## Histone-lysine N-methyltransferase SETD7 (SETD7) in Gallus gallus

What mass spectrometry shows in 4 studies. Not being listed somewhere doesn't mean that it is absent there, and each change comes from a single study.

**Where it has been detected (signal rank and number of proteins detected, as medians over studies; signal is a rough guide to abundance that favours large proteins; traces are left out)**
midbrain | #2500 of 5800 (1 study)
DT40 cells | #3200 of 6100 (1 study)
chondrogenic micromass culture | #3400 of 5900 (1 study)
brain | #4300 of 6300 (1 study)

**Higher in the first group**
day 15 vs day 1 of chondrogenic culture, in chondrogenic micromass cultures from chicken embryonic limb bud chondroprogenitor cells: 1.5-fold (n=3)

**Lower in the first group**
day 6 vs day 1 of chondrogenic culture, in chondrogenic micromass cultures from chicken embryonic limb bud chondroprogenitor cells: 1.8-fold (n=3)